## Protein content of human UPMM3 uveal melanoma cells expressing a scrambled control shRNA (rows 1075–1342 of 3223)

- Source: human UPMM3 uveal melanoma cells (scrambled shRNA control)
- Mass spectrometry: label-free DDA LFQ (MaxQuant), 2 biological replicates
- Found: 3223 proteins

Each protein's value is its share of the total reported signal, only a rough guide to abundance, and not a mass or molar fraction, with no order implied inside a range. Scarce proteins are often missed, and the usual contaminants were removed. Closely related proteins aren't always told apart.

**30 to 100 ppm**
- ATP-binding cassette sub-family D member 3 (ABCD3) [P28288]
- Acetyl-CoA acetyltransferase, cytosolic (ACAT2) [Q9BWD1]
- Acyl-coenzyme A thioesterase 9, mitochondrial (ACOT9) [Q9Y305]
- Actin-like protein 6A (ACTL6A) [O96019]
- Glycogen debranching enzyme (AGL) [P35573]
- Aldehyde dehydrogenase, mitochondrial (ALDH2) [P05091]
- AMP deaminase 2 (AMPD2) [Q01433]
- Ankyrin repeat and KH domain-containing protein 1 (ANKHD1) [Q8IWZ3]
- Serine/threonine-protein phosphatase 6 regulatory ankyrin repeat subunit A (ANKRD28) [O15084]
- Serine/threonine-protein phosphatase 6 regulatory ankyrin repeat subunit B (ANKRD44) [Q8N8A2]
- Anoctamin-6 (ANO6) [Q4KMQ2]
- Acidic leucine-rich nuclear phosphoprotein 32 family member E (ANP32E) [Q9BTT0]
- Annexin A7 (ANXA7) [P20073]
- AP-1 complex subunit gamma-1 (AP1G1) [O43747]
- Amyloid-beta precursor protein (APP) [P05067]
- Arf-GAP with Rho-GAP domain, ANK repeat and PH domain-containing protein 1 (ARAP1) [Q96P48]
- Actin-related protein 2/3 complex subunit 1B (ARPC1B) [O15143]
- Actin-related protein 2/3 complex subunit 3 (ARPC3) [O15145]
- Probable bifunctional dTTP/UTP pyrophosphatase/methyltransferase protein (ASMTL) [O95671]
- V-type proton ATPase subunit d 1 (ATP6V0D1) [P61421]
- Ataxin-2-like protein (ATXN2L) [Q8WWM7]
- Large proline-rich protein BAG6 (BAG6) [P46379]
- Transcription factor BTF3 (BTF3) [P20290]
- Mitotic checkpoint protein BUB3 (BUB3) [O43684]
- UPF0598 protein C8orf82 (C8orf82) [Q6P1X6]
- Adenylyl cyclase-associated protein 2 (CAP2) [P40123]
- Histone-arginine methyltransferase CARM1 (CARM1) [Q86X55]
- Chromobox protein homolog 3 (CBX3) [Q13185]
- Cell division cycle and apoptosis regulator protein 1 (CCAR1) [Q8IX12]
- CD63 antigen (CD63) [P08962]
- CD81 antigen (CD81) [P60033]
- Cell division cycle 5-like protein (CDC5L) [Q99459]
- Phosphatidate cytidylyltransferase 2 (CDS2) [O95674]
- MICOS complex subunit MIC19 (CHCHD3) [Q9NX63]
- Mitochondrial disaggregase (CLPB) [Q9H078]
- ATP-dependent clpX-like chaperone, mitochondrial (CLPX) [O76031]
- Clathrin light chain A (CLTA) [P09496]
- Clustered mitochondria protein homolog (CLUH) [A0A494C0R8]
- 2',3'-cyclic-nucleotide 3'-phosphodiesterase (CNP) [P09543]
- Bifunctional coenzyme A synthase (COASY) [Q13057]
- Coatomer subunit epsilon (COPE) [O14579]
- Coatomer subunit gamma-2 (COPG2) [Q9UBF2]
- Cleavage and polyadenylation specificity factor subunit 2 (CPSF2) [Q9P2I0]
- Carnitine O-acetyltransferase (CRAT) [P43155]
- Cystatin-B (CSTB) [P04080]
- Dipeptidyl peptidase 1 (CTSC) [P53634]
- Cullin-5 (CUL5) [Q93034]
- Acyl-CoA-binding protein (DBI) [P07108]
- Drebrin-like protein (DBNL) [Q9UJU6]
- D-dopachrome decarboxylase (DDT) [P30046]
- Probable ATP-dependent RNA helicase DDX23 (DDX23) [Q9BUQ8]
- ATP-dependent RNA helicase DDX24 (DDX24) [Q9GZR7]
- Delta(24)-sterol reductase (DHCR24) [Q15392]
- ATP-dependent RNA helicase DHX29 (DHX29) [Q7Z478]
- Protein diaphanous homolog 1 (DIAPH1) [O60610]
- DIS3-like exonuclease 2 (DIS3L2) [Q8IYB7]
- H/ACA ribonucleoprotein complex subunit DKC1 (DKC1) [O60832]
- DnaJ homolog subfamily A member 1 (DNAJA1) [P31689]
- DnaJ homolog subfamily A member 3, mitochondrial (DNAJA3) [Q96EY1]
- DnaJ homolog subfamily B member 1 (DNAJB1) [P25685]
- DnaJ homolog subfamily B member 11 (DNAJB11) [Q9UBS4]
- DnaJ homolog subfamily C member 10 (DNAJC10) [Q8IXB1]
- DnaJ homolog subfamily C member 11 (DNAJC11) [Q9NVH1]
- 5-hydroxymethyl-dUMP N-hydrolase (DNPH1) [O43598]
- Developmentally-regulated GTP-binding protein 1 (DRG1) [Q9Y295]
- Destrin (DSTN) [P60981]
- Thymidylate kinase (DTYMK) [P23919]
- Cytoplasmic dynein 1 light intermediate chain 2 (DYNC1LI2) [O43237]
- Dynein light chain 1, cytoplasmic (DYNLL1) [P63167]
- Elongation factor 1-alpha 2 (EEF1A2) [Q05639]
- Eukaryotic translation initiation factor 3 subunit M (EIF3M) [Q7L2H7]
- Eukaryotic translation initiation factor 4H (EIF4H) [Q15056]
- Eukaryotic translation initiation factor 5 (EIF5) [P55010]
- Emerin (EMD) [P50402]
- ELKS/Rab6-interacting/CAST family member 1 (ERC1) [Q8IUD2]
- Extended synaptotagmin-2 (ESYT2) [A0FGR8]
- Electron transfer flavoprotein-ubiquinone oxidoreductase, mitochondrial (ETFDH) [Q16134]
- Exocyst complex component 4 (EXOC4) [Q96A65]
- Exocyst complex component 5 (EXOC5) [O00471]
- Fatty acid-binding protein, heart (FABP3) [P05413]
- Oxaloacetate tautomerase FAHD2A, mitochondrial (FAHD2A) [Q96GK7]
- Peptidyl-prolyl cis-trans isomerase FKBP11 (FKBP11) [Q9NYL4]
- FK506-binding protein 15 (FKBP15) [Q5T1M5]
- Flotillin-2 (FLOT2) [Q14254]
- Fibronectin type III domain-containing protein 3B (FNDC3B) [Q53EP0]
- UDP-glucose 4-epimerase (GALE) [Q14376]
- Galactokinase (GALK1) [P51570]
- Glutaryl-CoA dehydrogenase, mitochondrial (GCDH) [Q92947]
- GRB10-interacting GYF protein 2 (GIGYF2) [Q6Y7W6]
- ARF GTPase-activating protein GIT1 (GIT1) [Q9Y2X7]
- Beta-galactosidase (GLB1) [P16278]
- GLOD4 [F6TLX2]
- Mannose-1-phosphate guanylyltransferase catalytic subunit beta (GMPPB) [Q9Y5P6]
- Guanine nucleotide-binding protein G(i) subunit alpha-1 (GNAI1) [P63096]
- Guanine nucleotide-binding protein G(I)/G(S)/G(T) subunit beta-2 (GNB2) [P62879]
- Golgin subfamily A member 3 (GOLGA3) [Q08378]
- Golgi reassembly-stacking protein 2 (GORASP2) [Q9H8Y8]
- Transmembrane glycoprotein NMB (GPNMB) [Q14956]
- G-rich sequence factor 1 (GRSF1) [Q12849]
- Glutathione S-transferase Mu 3 (GSTM3) [P21266]
- General transcription factor II-I (GTF2I) [P78347]
- Histone H1.2 (H1-2) [P16403]
- Histone H1.5 (H1-5) [P16401]
- Histone deacetylase 1 (HDAC1) [Q13547]
- E3 ubiquitin-protein ligase HECTD1 (HECTD1) [Q9ULT8]
- Hepatocyte growth factor-regulated tyrosine kinase substrate (HGS) [O14964]
- HLA class I histocompatibility antigen, A alpha chain (HLA-A) [P04439]
- Hydroxymethylglutaryl-CoA lyase, mitochondrial (HMGCL) [P35914]
- Heterogeneous nuclear ribonucleoprotein A0 (HNRNPA0) [Q13151]
- Basement membrane-specific heparan sulfate proteoglycan core protein (HSPG2) [P98160]
- Integrin-linked kinase-associated serine/threonine phosphatase 2C (ILKAP) [Q9H0C8]
- Inverted formin-2 (INF2) [Q27J81]
- Ras GTPase-activating-like protein IQGAP2 (IQGAP2) [Q13576]
- Isovaleryl-CoA dehydrogenase, mitochondrial (IVD) [P26440]
- KN motif and ankyrin repeat domain-containing protein 1 (KANK1) [Q14678]
- Kinesin-like protein KIF2A (KIF2A) [O00139]
- Importin subunit alpha-1 (KPNA2) [P52292]
- Importin subunit alpha-3 (KPNA4) [O00629]
- Lysosome-associated membrane glycoprotein 2 (LAMP2) [P13473]
- LEM domain-containing protein 2 (LEMD2) [Q8NC56]
- DNA ligase 3 (LIG3) [P49916]
- LIM domain-containing protein 1 (LIMD1) [Q9UGP4]
- Lysophosphatidylcholine acyltransferase 1 (LPCAT1) [Q8NF37]
- Lipopolysaccharide-responsive and beige-like anchor protein (LRBA) [P50851]
- Leukotriene A-4 hydrolase (LTA4H) [P09960]
- ADP-ribose glycohydrolase MACROD1 (MACROD1) [Q9BQ69]
- Mesencephalic astrocyte-derived neurotrophic factor (MANF) [P55145]
- Microtubule-associated protein 1S (MAP1S) [Q66K74]
- Mitogen-activated protein kinase 3 (MAPK3) [P27361]
- Methylcrotonoyl-CoA carboxylase subunit alpha, mitochondrial (MCCC1) [Q96RQ3]
- Methionine aminopeptidase 1 (METAP1) [P53582]
- Glutathione S-transferase 3, mitochondrial (MGST3) [O14880]
- Mitochondrial intermediate peptidase (MIPEP) [Q99797]
- Malectin (MLEC) [Q14165]
- Double-strand break repair protein MRE11 (MRE11) [P49959]
- RNA-binding protein Musashi homolog 2 (MSI2) [Q96DH6]
- S-methyl-5'-thioadenosine phosphorylase (MTAP) [Q13126]
- Exosome RNA helicase MTR4 (MTREX) [P42285]
- Myeloid-derived growth factor (MYDGF) [Q969H8]
- MYG1 exonuclease (MYG1) [Q9HB07]
- Unconventional myosin-Id (MYO1D) [O94832]
- Myoferlin (MYOF) [Q9NZM1]
- N-alpha-acetyltransferase 25, NatB auxiliary subunit (NAA25) [Q14CX7]
- Alpha-soluble NSF attachment protein (NAPA) [P54920]
- NADH dehydrogenase [ubiquinone] flavoprotein 1, mitochondrial (NDUFV1) [P49821]
- Ubiquitin-like protein NEDD8 (NEDD8) [Q15843]
- Probable aminopeptidase NPEPL1 (NPEPL1) [Q8NDH3]
- NudC domain-containing protein 1 (NUDCD1) [Q96RS6]
- ADP-sugar pyrophosphatase (NUDT5) [Q9UKK9]
- Oxysterol-binding protein-related protein 1 (OSBPL1A) [Q9BXW6]
- Serine/threonine-protein kinase OSR1 (OXSR1) [O95747]
- Prolyl 3-hydroxylase 1 (P3H1) [Q32P28]
- Polyadenylate-binding protein 4 (PABPC4) [Q13310]
- Platelet-activating factor acetylhydrolase IB subunit beta (PAFAH1B1) [P43034]
- Platelet-activating factor acetylhydrolase IB subunit alpha2 (PAFAH1B2) [P68402]
- Pyruvate carboxylase, mitochondrial (PC) [P11498]
- Protein-L-isoaspartate(D-aspartate) O-methyltransferase (PCMT1) [P22061]
- Prenylcysteine oxidase 1 (PCYOX1) [Q9UHG3]
- Protein RRP5 homolog (PDCD11) [Q14690]
- Programmed cell death protein 6 (PDCD6) [O75340]
- Pyridoxal kinase (PDXK) [O00764]
- Serine/threonine-protein phosphatase PGAM5, mitochondrial (PGAM5) [Q96HS1]
- Membrane-associated progesterone receptor component 2 (PGRMC2) [O15173]
- Pleckstrin homology-like domain family B member 1 (PHLDB1) [Q86UU1]
- Phosphatidylinositol 4-kinase alpha (PI4KA) [P42356]
- Phosphatidylinositol-binding clathrin assembly protein (PICALM) [Q13492]
- Serine/threonine-protein kinase N2 (PKN2) [Q16513]
- Phospholipase A-2-activating protein (PLAA) [Q9Y263]
- 5'-3' exonuclease PLD3 (PLD3) [Q8IV08]
- Pleckstrin homology domain-containing family A member 5 (PLEKHA5) [Q9HAU0]
- Purine nucleoside phosphorylase (PNP) [P00491]
- GDP-fucose protein O-fucosyltransferase 1 (POFUT1) [Q9H488]
- Liprin-beta-2 (PPFIBP2) [Q8ND30]
- Serine/threonine-protein phosphatase 2A regulatory subunit B'' subunit alpha (PPP2R3A) [Q06190]
- Serine/threonine-protein phosphatase 6 regulatory subunit 3 (PPP6R3) [Q5H9R7]
- Protein arginine N-methyltransferase 1 (PRMT1) [Q99873]
- Pre-mRNA-processing factor 40 homolog A (PRPF40A) [O75400]
- Ribose-phosphate pyrophosphokinase 1 (PRPS1) [P60891]
- Proteasome subunit beta type-3 (PSMB3) [P49720]
- Proteasome subunit beta type-4 (PSMB4) [P28070]
- Proteasome subunit beta type-7 (PSMB7) [Q99436]
- 26S proteasome non-ATPase regulatory subunit 8 (PSMD8) [P48556]
- Small ribosomal subunit protein mS39 (PTCD3) [Q96EY7]
- Receptor-type tyrosine-protein phosphatase F (PTPRF) [P10586]
- Pumilio homolog 3 (PUM3) [Q15397]
- Pyrroline-5-carboxylate reductase 2 (PYCR2) [Q96C36]
- Pyrroline-5-carboxylate reductase 3 (PYCR3) [Q53H96]
- Ras-related protein Rab-14 (RAB14) [P61106]
- Ras-related protein Rab-38 (RAB38) [P57729]
- Ras-related protein Rab-6A (RAB6A) [P20340]
- Ras-related protein Rap-1b (RAP1B/RAP1BL) [P61224]
- Rap1 GTPase-GDP dissociation stimulator 1 (RAP1GDS1) [P52306]
- mRNA cap guanine-N(7) methyltransferase (RNMT) [O43148]
- Rho-associated protein kinase 2 (ROCK2) [O75116]
- Large ribosomal subunit protein eL20 (RPL18A) [Q02543]
- Large ribosomal subunit protein eL19 (RPL19) [P84098]
- Large ribosomal subunit protein uL24 (RPL26) [P61254]
- Large ribosomal subunit protein uL15 (RPL27A) [P46776]
- Large ribosomal subunit protein eL38 (RPL38) [P63173]
- Small ribosomal subunit protein eS27 (RPS27) [P42677]
- RNA transcription, translation and transport factor protein (RTRAF) [Q9Y224]
- RUN and FYVE domain-containing protein 1 (RUFY1) [Q96T51]
- Small COPII coat GTPase SAR1A (SAR1A) [Q9NR31]
- SAP domain-containing ribonucleoprotein (SARNP) [P82979]
- Serine--tRNA ligase, mitochondrial (SARS2) [Q9NP81]
- N-terminal kinase-like protein (SCYL1) [Q96KG9]
- 45 kDa calcium-binding protein (SDF4) [Q9BRK5]
- SEC23-interacting protein (SEC23IP) [Q9Y6Y8]
- Methanethiol oxidase (SELENBP1) [Q13228]
- Septin-8 (SEPTIN8) [Q92599]
- N-sulphoglucosamine sulphohydrolase (SGSH) [P51688]
- Mitochondrial 2-oxoglutarate/malate carrier protein (SLC25A11) [Q02978]
- Electrogenic aspartate/glutamate antiporter SLC25A12, mitochondrial (SLC25A12) [O75746]
- Mitochondrial adenyl nucleotide antiporter SLC25A24 (SLC25A24) [Q6NUK1]
- Adenosine 3'-phospho 5'-phosphosulfate transporter 1 (SLC35B2) [Q8TB61]
- SWI/SNF-related matrix-associated actin-dependent regulator of chromatin subfamily A member 4 (SMARCA4) [P51532]
- Structural maintenance of chromosomes protein 2 (SMC2) [O95347]
- Structural maintenance of chromosomes flexible hinge domain-containing protein 1 (SMCHD1) [A6NHR9]
- U1 small nuclear ribonucleoprotein A (SNRPA) [P09012]
- Small nuclear ribonucleoprotein Sm D2 (SNRPD2) [P62316]
- Small nuclear ribonucleoprotein Sm D3 (SNRPD3) [P62318]
- Sorting nexin-5 (SNX5) [Q9Y5X3]
- Sorting nexin-6 (SNX6) [Q9UNH7]
- Sorting nexin-8 (SNX8) [Q9Y5X2]
- C-Jun-amino-terminal kinase-interacting protein 4 (SPAG9) [O60271]
- Spartin (SPART) [Q8N0X7]
- Spermatogenesis-associated protein 20 (SPATA20) [Q8TB22]
- Sorcin (SRI) [P30626]
- Spermidine synthase (SRM) [P19623]
- Signal recognition particle subunit SRP54 (SRP54) [P61011]
- Signal recognition particle receptor subunit alpha (SRPRA) [P08240]
- Single-stranded DNA-binding protein, mitochondrial (SSBP1) [Q04837]
- Translocon-associated protein subunit delta (SSR4) [P51571]
- Signal transducing adapter molecule 1 (STAM) [Q92783]
- Succinate--CoA ligase [ADP-forming] subunit beta, mitochondrial (SUCLA2) [Q9P2R7]
- Sulfotransferase 1A1 (SULT1A1/SULT1A2) [P50225]
- Inactive C-alpha-formylglycine-generating enzyme 2 (SUMF2) [Q8NBJ7]
- Small ubiquitin-related modifier 2 (SUMO2) [P61956]
- ATP-dependent RNA helicase SUPV3L1, mitochondrial (SUPV3L1) [Q8IYB8]
- Protein TANC1 (TANC1) [Q9C0D5]
- Threonine--tRNA ligase, mitochondrial (TARS2) [Q9BW92]
- TBC1 domain family member 9B (TBC1D9B) [Q66K14]
- Protein THEM6 (THEM6) [Q8WUY1]
- Thyroid hormone receptor-associated protein 3 (THRAP3) [Q9Y2W1]
- THUMP domain-containing protein 1 (THUMPD1) [Q9NXG2]
- Triokinase/FMN cyclase (TKFC) [Q3LXA3]
- Transmembrane 9 superfamily member 3 (TM9SF3) [Q9HD45]
- 182 kDa tankyrase-1-binding protein (TNKS1BP1) [Q9C0C2]
- Transportin-3 (TNPO3) [Q9Y5L0]
- Mitochondrial import receptor subunit TOM40 homolog (TOMM40) [O96008]
- E3 ubiquitin/ISG15 ligase TRIM25 (TRIM25) [Q14258]
- Thyroid receptor-interacting protein 11 (TRIP11) [Q15643]
- tRNA methyltransferase 10 homolog C (TRMT10C) [Q7L0Y3]
- Elongation factor Ts, mitochondrial (TSFM) [P43897]
- Translin (TSN) [Q15631]
- Splicing factor U2AF 35 kDa subunit (U2AF1) [Q01081]
- (E3-independent) E2 ubiquitin-conjugating enzyme (UBE2O) [Q9C0C9]
- Ubiquilin-1 (UBQLN1) [Q9UMX0]
- Nucleolar transcription factor 1 (UBTF) [P17480]
- Cytochrome b-c1 complex subunit 7 (UQCRB) [P14927]
- Ubiquitin carboxyl-terminal hydrolase 15 (USP15) [Q9Y4E8]
- Ubiquitin carboxyl-terminal hydrolase 24 (USP24) [Q9UPU5]
- Ubiquitin carboxyl-terminal hydrolase 48 (USP48) [Q86UV5]
- Vesicle-associated membrane protein-associated protein A (VAPA) [Q9P0L0]
- Vasodilator-stimulated phosphoprotein (VASP) [P50552]
- Very low-density lipoprotein receptor (VLDLR) [P98155]
- Vacuolar protein sorting-associated protein 4B (VPS4B) [O75351]
- Tyrosine--tRNA ligase, mitochondrial (YARS2) [Q9Y2Z4]